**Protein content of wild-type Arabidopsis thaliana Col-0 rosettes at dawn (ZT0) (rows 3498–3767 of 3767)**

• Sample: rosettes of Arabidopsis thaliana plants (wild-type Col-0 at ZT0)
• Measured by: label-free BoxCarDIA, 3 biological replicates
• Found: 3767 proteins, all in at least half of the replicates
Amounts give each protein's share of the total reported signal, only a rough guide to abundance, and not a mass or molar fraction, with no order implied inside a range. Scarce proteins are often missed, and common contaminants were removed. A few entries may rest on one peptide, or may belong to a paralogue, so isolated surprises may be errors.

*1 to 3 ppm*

| gene or accession | accession | protein name |
| --- | --- | --- |
| AAE13 | Q8H151 | Malonate--CoA ligase |
| ALB4 | Q9FYL3 | ALBINO3-like protein 1, chloroplastic |
| ALDH22A1 | Q0WSF1 | Aldehyde dehydrogenase 22A1 |
| ALIS3 | Q9SLK2 | ALA-interacting subunit 3 |
| AT1G06460.1 | AT1G06460.1 | alpha-crystallin domain 32.1 |
| AT1G25420 | AT1G25420 | Regulator of Vps4 activity in the MVB pathway protein |
| At2g23120 | AT2G23120 | Late embryogenesis abundant protein%2C group 6 |
| AT2G24290 | AT2G24290 | ubiquitin-associated protein (DUF1068) |
| AT2G25355 | AT2G25355 | PNAS-3-like protein |
| AT2G42320 | AT2G42320 | nucleolar protein gar2-like protein |
| AT3G04260.1 | AT3G04260.1 | plastid transcriptionally active 3 |
| At3g13940 | AT3G13940 | DNA binding / DNA-directed RNA polymerase |
| At3g19950 | Q8LPN7 | E3 ubiquitin-protein ligase RING1-like |
| At3g49140 | Q0WMN5 | Uncharacterized protein At3g49140 |
| AT4G16330.1 | AT4G16330.1 | 2-oxoglutarate (2OG) and Fe(II)-dependent oxygenase superfamily protein |
| At5g22120 | AT5G22120 | coiled-coil protein |
| AT5G42150.1 | AT5G42150.1 | Glutathione S-transferase family protein |
| CHER1 | Q94AN2 | Choline transporter protein 1 |
| DER1 | Q8VZU9 | Derlin-1 |
| DOT2 | Q9LFE0 | SART-1 family protein DOT2 |
| GRP3 | Q9SL15 | Glycine-rich protein 3 |
| IQD32 | Q9FXI5 | Protein IQ-DOMAIN 32 |
| KIN14B | Q9FKP4 | Kinesin-like protein KIN-14B |
| LEA14 | O03983 | Probable desiccation-related protein LEA14 |
| NFD5 | Q8LEZ4 | Small ribosomal subunit protein mS77 (rPPR2) |
| PAE12 | Q9SFF6 | Pectin acetylesterase 12 |
| PAT13 | Q94C49 | Probable protein S-acyltransferase 13 |
| PHT2-1 | Q38954 | Inorganic phosphate transporter 2-1, chloroplastic |
| PLDGAMMA1 | Q9T053 | Phospholipase D gamma 1 |
| RABE1A | O24466 | Ras-related protein RABE1a |
| RABG3E | Q9XI98 | Ras-related protein RABG3e |
| STP4 | Q39228 | Sugar transport protein 4 |
| TRZ2 | Q8L633 | tRNase Z TRZ2, chloroplastic |
| VAR3 | Q8S9K3 | Zinc finger protein VAR3, chloroplastic |

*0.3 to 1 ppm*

| gene or accession | accession | protein |
| --- | --- | --- |
| ABCB27 | Q0WML0 | ABC transporter B family member 27 |
| ADH1 | P06525 | Alcohol dehydrogenase class-P |
| AGAL2 | Q8RX86 | Alpha-galactosidase 2 |
| AGD12 | Q9FVJ3 | ADP-ribosylation factor GTPase-activating protein AGD12 |
| ANN2 | Q9XEE2 | Annexin D2 |
| AOC3 | Q9LS01 | Allene oxide cyclase 3, chloroplastic |
| AP5M | Q8W0Z6 | AP-5 complex subunit mu |
| ARP2 | P22738 | Large ribosomal subunit protein uL3y |
| At1g01540 | Q3EDL4 | Probable serine/threonine-protein kinase At1g01540 |
| At1g01730 | AT1G01730 | T1N6.14 protein |
| At1g03350 | AT1G03350 | BSD domain-containing protein |
| AT1G04130.1 | AT1G04130.1 | Tetratricopeptide repeat (TPR)-like superfamily protein |
| AT1G05070 | AT1G05070 | transmembrane protein%2C putative (DUF1068) |
| At1g06070 | AT1G06070 | Basic-leucine zipper (bZIP) transcription factor family protein |
| At1g07700 | Q9C5C5 | Thioredoxin-like 4, chloroplastic |
| AT1G09740 | AT1G09740 | Adenine nucleotide alpha hydrolases-like superfamily protein |
| At1g11330 | Q9SXB8 | G-type lectin S-receptor-like serine/threonine-protein kinase At1g11330 |
| AT1G18700 | AT1G18700 | DNAJ heat shock N-terminal domain-containing protein |
| At1g20370 | AT1G20370 | Pseudouridine synthase family protein |
| At1g27150 | AT1G27150 | Tetratricopeptide repeat (TPR)-like superfamily protein |
| At1g27435 | AT1G27435 | Uncharacterized protein |
| At1g28540 | AT1G28540 | transmembrane protein |
| At1g28600 | Q94F40 | GDSL esterase/lipase At1g28600 |
| At1g32160 | AT1G32160 | beta-casein (DUF760) |
| At1g42440 | AT1G42440 | pre-rRNA-processing TSR1-like protein |
| At1g48200 | AT1G48200 | At1g48200 |
| AT1G63110 | AT1G63110 | GPI transamidase subunit PIG-U |
| At1g64500 | AT1G64500 | Glutaredoxin family protein |
| AT1G72410 | AT1G72410 | COP1-interacting protein-like protein |
| At1g75510 | AT1G75510 | Transcription initiation factor IIF%2C beta subunit |
| At1g77670 | AT1G77670 | Pyridoxal phosphate (PLP)-dependent transferases superfamily protein |
| AT2G18850 | AT2G18850 | SET domain-containing protein |
| AT2G22795 | AT2G22795 | Uncharacterized protein |
| AT2G23820 | AT2G23820 | Metal-dependent phosphohydrolase |
| AT2G27060 | AT2G27060 | Leucine-rich repeat protein kinase family protein |
| At2g39805 | AT2G39805 | Integral membrane Yip1 family protein |
| At2g40730 | AT2G40730 | kinase family with ARM repeat domain-containing protein |
| AT2G44970 | AT2G44970 | alpha/beta-Hydrolases superfamily protein |
| At2g46630 | AT2G46630 | serine/arginine repetitive matrix protein |
| At3g03060 | AT3G03060 | P-loop containing nucleoside triphosphate hydrolases superfamily protein |
| At3g04010 | AT3G04010 | O-Glycosyl hydrolases family 17 protein |
| At3g07170 | AT3G07170 | Sterile alpha motif (SAM) domain-containing protein |
| At3g11800 | AT3G11800 | Expp1 protein |
| AT3G13224 | AT3G13224 | RNA-binding (RRM/RBD/RNP motifs) family protein |
| At3g14410 | Q94EI9 | Probable sugar phosphate/phosphate translocator At3g14410 |
| AT3G24100.1 | AT3G24100.1 | Uncharacterized protein family SERF |
| AT3G24160.1 | AT3G24160.1 | putative type 1 membrane protein |
| AT3G52170 | AT3G52170 | DNA binding protein |
| AT3G54440 | AT3G54440 | glycoside hydrolase family 2 protein |
| At3g55020 | AT3G55020 | Ypt/Rab-GAP domain of gyp1p superfamily protein |
| AT3G60590 | AT3G60590 | cytochrome P450 family protein |
| At3g62240 | AT3G62240 | RING/U-box superfamily protein |
| AT4G01330 | AT4G01330 | Protein kinase superfamily protein |
| AT4G01883 | AT4G01883 | Polyketide cyclase / dehydrase and lipid transport protein |
| At4g02860 | AT4G02860 | Phenazine biosynthesis PhzC/PhzF protein |
| At4g05070 | AT4G05070 | Wound-responsive family protein |
| AT4G05400 | AT4G05400 | copper ion binding protein |
| At4g11410 | AT4G11410 | NAD(P)-binding Rossmann-fold superfamily protein |
| At4g12590 | AT4G12590 | ER membrane protein complex subunit-like protein (Protein of unknown function DUF106%2C transmembrane) |
| At4g13180 | AT4G13180 | NAD(P)-binding Rossmann-fold superfamily protein |
| At4g36440 | AT4G36440 | G-protein coupled receptor |
| At5g01460 | Q9M028 | LIMR family protein At5g01460 |
| At5g06830 | Q9FG23 | CDK5RAP3 protein homolog |
| At5g09880 | AT5G09880 | Splicing factor%2C CC1-like protein |
| At5g10060 | AT5G10060 | ENTH/VHS family protein |
| At5g13140 | AT5G13140 | Pollen Ole e 1 allergen and extensin family protein |
| At5g19050 | AT5G19050 | alpha/beta-Hydrolases superfamily protein |
| At5g20200 | AT5G20200 | nucleoporin-like protein |
| AT5G49110 | AT5G49110 | fanconi anemia group I-like protein |
| At5g55860 | Q9LVQ4 | WEB family protein At5g55860 |
| At5g59730 | AT5G59730 | exocyst subunit exo70 family protein H7 |
| ATC401 | Q8S9D1 | Pentatricopeptide repeat-containing protein At5g21222 |
| BCHC2 | F4IG73 | BEACH domain-containing protein C2 |
| BIO2 | P54967 | Biotin synthase, mitochondrial |
| CB5-A | Q9FDW8 | Cytochrome b5 isoform A |
| CBSX6 | Q8GZA4 | CBS domain-containing protein CBSX6 |
| CESA6 | Q94JQ6 | Cellulose synthase A catalytic subunit 6 [UDP-forming] |
| CID7 | O64843 | Polyadenylate-binding protein-interacting protein 7 |
| CKL1 | P42158 | Casein kinase 1-like protein 1 |
| CKL2 | Q9CAI5 | Casein kinase 1-like protein 2 |
| CPSF160 | Q9FGR0 | Cleavage and polyadenylation specificity factor subunit 1 |
| CRK6/CRK8 | Q9C5S9 | Cysteine-rich receptor-like protein kinase 6 |
| CRY1 | Q43125 | Cryptochrome-1 |
| CSP4 | Q38896 | Cold shock domain-containing protein 4 |
| CYCT1-5 | Q9FKE6 | Cyclin-T1-5 |
| CYP21-2 | Q8L8W5 | Peptidyl-prolyl cis-trans isomerase CYP21-2 |
| DEGP9 | Q9FL12 | Protease Do-like 9 |
| DF1 | Q9C6K3 | Trihelix transcription factor DF1 |
| DPL1 | Q9C509 | Sphingosine-1-phosphate lyase |
| DRT111 | P42698 | DNA-damage-repair/toleration protein 111 |
| EIF(ISO)4G2 | O82233 | Eukaryotic translation initiation factor isoform 4G-2 |
| EIF4B1 | Q9LIN5 | Eukaryotic translation initiation factor 4B1 |
| EIF4E1 | O23252 | Eukaryotic translation initiation factor 4E-1 |
| ENO1 | Q9C9C4 | Enolase 1, chloroplastic |
| ENODL13 | Q8LC95 | Early nodulin-like protein 13 |
| EP3 | Q9M2U5 | Endochitinase EP3 |
| EPSIN2 | Q67YI9 | Clathrin interactor EPSIN 2 |
| EXL3 | Q9FHM9 | Protein EXORDIUM-like 3 |
| FTSHI5 | F4J3N2 | Probable inactive ATP-dependent zinc metalloprotease FTSHI 5, chloroplastic |
| GB210 | F4KHD8 | Nuclear pore complex protein GP210 |
| GC5 | Q0WVL7 | Golgin candidate 5 |
| GEBPL | Q9SB42 | GLABROUS1 enhancer-binding protein-like |
| GLU2 | Q9T0P4 | Ferredoxin-dependent glutamate synthase 2, chloroplastic |
| GPX5 | Q9LYB4 | Probable glutathione peroxidase 5 |
| GRXS15 | Q8LBK6 | Monothiol glutaredoxin-S15, mitochondrial |
| HAG2 | Q9FJT8 | Histone acetyltransferase type B catalytic subunit |
| HMGB4 | Q42344 | High mobility group B protein 4 |
| IF3-1 | Q6NLP2 | Translation initiation factor IF3-1, mitochondrial |
| LARP1A | Q940X9 | La-related protein 1A |
| LARP1C | Q94K80 | La-related protein 1C |
| MBD11 | Q9LW00 | Methyl-CpG-binding domain-containing protein 11 |
| MLO1 | O49621 | MLO-like protein 1 |
| MOS2 | Q9C801 | Protein MOS2 |
| MT2B | Q38805 | Metallothionein-like protein 2B |
| NAP1;3 | Q94K07 | Nucleosome assembly protein 1;3 |
| NCBP | Q9FK59 | Eukaryotic translation initiation factor NCBP |
| ndhB1/ndhB2 | P0CC32 | NAD(P)H-quinone oxidoreductase subunit 2 A, chloroplastic |
| NEDD1 | B3H5K9 | Protein NEDD1 |
| NPC3 | Q9SRQ6 | Non-specific phospholipase C3 |
| NPSN11 | Q944A9 | Novel plant SNARE 11 |
| ORP3B | Q9SR33 | Oxysterol-binding protein-related protein 3B |
| OS9 | Q8GWH3 | Protein OS-9 homolog |
| OTP51 | Q9XIL5 | Pentatricopeptide repeat-containing protein At2g15820, chloroplastic |
| PCMP-E64 | Q9FXA9 | Putative pentatricopeptide repeat-containing protein At1g56570 |
| PCMP-H66 | Q9ZQE5 | Pentatricopeptide repeat-containing protein At2g15690, mitochondrial |
| PCR2 | Q9LQU4 | Protein PLANT CADMIUM RESISTANCE 2 |
| PFK5 | Q8VYN6 | ATP-dependent 6-phosphofructokinase 5, chloroplastic |
| PGPS2 | Q9M2W3 | CDP-diacylglycerol--glycerol-3-phosphate 3-phosphatidyltransferase 2 |
| PME17 | O22149 | Probable pectinesterase/pectinesterase inhibitor 17 |
| PMR6 | Q93Z04 | Probable pectate lyase 13 |
| PRMT13 | Q84W92 | Probable histone-arginine methyltransferase 1.3 |
| PRMT6 | Q08A71 | Probable protein arginine N-methyltransferase 6 |
| PSY1 | P37271 | Phytoene synthase 1, chloroplastic |
| PUX11 | Q9ZW74 | Plant UBX domain-containing protein 11 |
| PUX7 | Q94JZ8 | Plant UBX domain-containing protein 7 |
| RABD2A | P28188 | Ras-related protein RABD2a |
| RAD23B | Q84L33 | Ubiquitin receptor RAD23b |
| RAF20 | Q9SAJ2 | RAF-like serine/threonine-protein kinase 20 |
| RAP74 | Q9SU25 | Transcription initiation factor IIF subunit alpha |
| RBG4 | Q9LIS2 | Glycine-rich RNA-binding protein 4, mitochondrial |
| RBP47B | Q0WW84 | Polyadenylate-binding protein RBP47B |
| RD19A | P43296 | Cysteine protease RD19A |
| RH22 | Q944S1 | DEAD-box ATP-dependent RNA helicase 22 |
| RPL34B | Q9FE65 | Large ribosomal subunit protein eL34y |
| SE | Q9ZVD0 | Serrate RNA effector molecule |
| SEC3A/SEC3B | Q9SX85 | Exocyst complex component SEC3A |
| SS2 | Q9MAC8 | Starch synthase 2, chloroplastic/amyloplastic |
| SWO1 | F4JP43 | Protein SWOLLEN 1 |
| SYD | F4IHS2 | Chromatin structure-remodeling complex protein SYD |
| TIC | Q94KE2 | Protein TIME FOR COFFEE |
| TOL6 | O80910 | TOM1-like protein 6 |
| TON1A | Q9FQ25 | Protein TONNEAU 1a |
| TOPP4/TOPP2 | P48484 | Serine/threonine-protein phosphatase PP1 isozyme 4 |
| UBC14 | P42747 | Ubiquitin-conjugating enzyme E2 14 |
| VIP2 | Q9FPW4 | Probable NOT transcription complex subunit VIP2 |
| VPS18 | F4IDS7 | Vacuolar sorting protein 18 |
| VPS2.1 | Q9SKI2 | Vacuolar protein sorting-associated protein 2 homolog 1 |
| VPS24-1 | Q9FFB3 | Vacuolar protein sorting-associated protein 24 homolog 1 |
| Z-ISO | Q9SAC0 | 15-cis-zeta-carotene isomerase, chloroplastic |

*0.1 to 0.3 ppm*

| id | protein id | description |
| --- | --- | --- |
| APX6 | Q8GY91 | Putative L-ascorbate peroxidase 6 |
| ARAC4/ARAC5/ARAC1/… | Q38919 | Rac-like GTP-binding protein ARAC4 |
| AT1G03280 | AT1G03280 | Transcription factor TFIIE%2C alpha subunit |
| At1g04350 | P93824 | 1-aminocyclopropane-1-carboxylate oxidase homolog 6 |
| At1g09520 | AT1G09520 | (thale cress) hypothetical protein |
| AT1G21630 | AT1G21630 | Calcium-binding EF hand family protein |
| At1g52780 | AT1G52780 | PII%2C uridylyltransferase (DUF2921) |
| At1g64390 | Q42059 | Endoglucanase 6 |
| At1g66250 | Q9C7U5 | Glucan endo-1,3-beta-glucosidase 2 |
| AT1G75190 | AT1G75190 | Uncharacterized protein |
| AT2G15860 | AT2G15860 | BAT2 domain protein |
| At3g12130 | Q9C7C3 | Zinc finger CCCH domain-containing protein 36 |
| AT3G13990 | AT3G13990 | dentin sialophosphoprotein%2C putative (DUF1296) |
| AT3G17330 | AT3G17330 | evolutionarily conserved C-terminal region 6 |
| At3g18640 | Q9LIH5 | Zinc finger CCCH domain-containing protein 38 |
| AT3G23540 | AT3G23540 | alpha/beta-Hydrolases superfamily protein |
| At3g28040 | Q9LRT1 | Probably inactive leucine-rich repeat receptor-like protein kinase At3g28040 |
| At3g48460 | Q9STM6 | GDSL esterase/lipase At3g48460 |
| AT4G08280 | AT4G08280 | Thioredoxin superfamily protein |
| At4g14930 | AT4G14930 | Survival protein SurE-like phosphatase/nucleotidase |
| AT4G21110 | AT4G21110 | G10 family protein |
| AT4G23730 | AT4G23730 | Galactose mutarotase-like superfamily protein |
| At4g37310 | AT4G37310 | cytochrome P450%2C family 81%2C subfamily H%2C polypeptide 1 |
| At5g10460 | AT5G10460 | Haloacid dehalogenase-like hydrolase (HAD) superfamily protein |
| AT5G17910.1 | AT5G17910.1 | cardiomyopathy-associated protein |
| At5g23680 | AT5G23680 | Sterile alpha motif (SAM) domain-containing protein |
| At5g49400 | AT5G49400 | zinc knuckle (CCHC-type) family protein |
| At5g58770 | Q56Y11 | Dehydrodolichyl diphosphate synthase 2 |
| At5g63180 | Q93Z25 | Probable pectate lyase 22 |
| BTS | Q8LPQ5 | Zinc finger protein BRUTUS |
| CENH3 | Q8RVQ9 | Histone H3-like centromeric protein CENH3 |
| CG1 | Q9FWS3 | Zinc finger CCCH domain-containing protein 16 |
| CLPS3 | Q9SR06 | Protein CLP1 homolog |
| CPK29 | Q8RWL2 | Calcium-dependent protein kinase 29 |
| DCAF1 | Q9M086 | DDB1- and CUL4-associated factor homolog 1 |
| EMB514 | Q8L557 | Protein EMBRYO DEFECTIVE 514 |
| ENT1 | Q8VXY7 | Equilibrative nucleotide transporter 1 |
| FAX7 | O64847 | Protein FATTY ACID EXPORT 7 |
| FH7 | Q9XIE0 | Formin-like protein 7 |
| FKBP53 | Q93ZG9 | Peptidyl-prolyl cis-trans isomerase FKBP53 |
| FLOT1 | Q501E6 | Flotillin-like protein 1 |
| GCD1 | Q9LVA9 | Small ribosomal subunit protein mS75 |
| GPA1 | P18064 | Guanine nucleotide-binding protein alpha-1 subunit |
| HIPL2 | Q94F08 | HIPL2 protein |
| IREH1 | F4J6F6 | Probable serine/threonine protein kinase IREH1 |
| M3KE1 | Q9LJD8 | MAP3K epsilon protein kinase 1 |
| MRSA2 | Q9LY15 | Peptide methionine sulfoxide reductase A2 |
| NRPB12 | Q9FLM8 | DNA-directed RNA polymerases II, IV and V subunit 12 |
| NUP50B | Q9LW88 | Nuclear pore complex protein NUP50B |
| PABN3 | Q9LX90 | Polyadenylate-binding protein 3 |
| PDIL2-2 | Q9MAU6 | Protein disulfide-isomerase like 2-2 |
| PRDA1 | Q1H5E9 | Protein PEP-RELATED DEVELOPMENT ARRESTED 1, chloroplastic |
| RANBP1B | Q8RWG8 | Ran-binding protein 1 homolog b |
| RPN2B | Q9MAT0 | 26S proteasome non-ATPase regulatory subunit 1 homolog B |
| RZ1A | Q9LIN3 | Glycine-rich RNA-binding protein RZ1A |
| SOT11 | Q8RV79 | Cytosolic sulfotransferase 11 |
| TCP8 | Q9C518 | Transcription factor TCP8 |
| UGT89A2 | Q9LZD8 | UDP-glycosyltransferase 89A2 |
| XXT5 | Q9CA75 | Probable xyloglucan 6-xylosyltransferase 5 |
| YAK1 | Q8RWH3 | Dual specificity protein kinase YAK1 homolog |

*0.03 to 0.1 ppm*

| gene or accession | protein id | description |
| --- | --- | --- |
| ACX2 | O65201 | Acyl-coenzyme A oxidase 2, peroxisomal |
| At1g33170 | Q9C884 | Probable methyltransferase PMT18 |
| At1g49740 | AT1G49740 | PLC-like phosphodiesterases superfamily protein |
| AT3G52660.1 | AT3G52660.1 | RNA-binding (RRM/RBD/RNP motifs) family protein |
| AT4G11270 | AT4G11270 | Transducin/WD40 repeat-like superfamily protein |
| AT4G12640 | AT4G12640 | RNA recognition motif (RRM)-containing protein |
| AT5G16940 | AT5G16940 | carbon-sulfur lyase |
| ICDH | Q9SLK0 | Peroxisomal isocitrate dehydrogenase [NADP] |
| ISU1 | O49627 | Iron-sulfur cluster assembly protein 1 |
| MAEA | Q9M2V9 | Protein MAEA homolog |
| NUDT26 | Q9CAF2 | Nudix hydrolase 26, chloroplastic |
| PDLP2 | Q6NM73 | Plasmodesmata-located protein 2 |
| RGLG2 | Q9LY87 | E3 ubiquitin-protein ligase RGLG2 |
| SWI3D | Q8VY05 | SWI/SNF complex subunit SWI3D |

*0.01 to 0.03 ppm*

| gene | accession | name |
| --- | --- | --- |
| At5g67200 | Q93Y06 | Probable inactive receptor kinase At5g67200 |

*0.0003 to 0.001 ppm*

| gene | protein id | protein name |
| --- | --- | --- |
| SARD4 | Q9FLY0 | Protein SAR DEFICIENT 4 |

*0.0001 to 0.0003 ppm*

| gene | accession | protein |
| --- | --- | --- |
| XI-2 | Q9LKB9 | Myosin-6 |